# T3dh – Probable hydroxyacid-oxoacid transhydrogenase, mitochondrial in Drosophila melanogaster

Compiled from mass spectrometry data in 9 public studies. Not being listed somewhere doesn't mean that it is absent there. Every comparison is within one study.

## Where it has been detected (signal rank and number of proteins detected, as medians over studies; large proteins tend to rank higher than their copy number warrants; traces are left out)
larva  rank 1400 of 5100 (2 studies)
flight muscle  rank 970 of 2200 (1 study)
prepupa  rank 1700 of 6900 (1 study)
S2R+ cells  rank 2200 of 4200 (1 study)
head  rank 2400 of 5300 (3 studies, 1600 to 2500)
testis  rank 2800 of 5700 (1 study)

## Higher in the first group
POLγ exonuclease-deficient mtDNA mutator vs tamas wild-type control — fat body of third instar Drosophila melanogaster larvae — 1.7× (n=4)
P. entomophila infection (6 h) vs uninfected — dissected guts of adult male Drosophila melanogaster — 2× (n=5)
P. entomophila infection (16 h) vs uninfected — dissected guts of adult male Drosophila melanogaster — 2.2× (n=5)
P. entomophila infection (16 h) vs uninfected — dissected guts of adult female Drosophila melanogaster — 1.6× (n=5)

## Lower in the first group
Fl(2)d knockdown vs lacZ control knockdown — Drosophila S2R+ cells — 1.6× (n=4)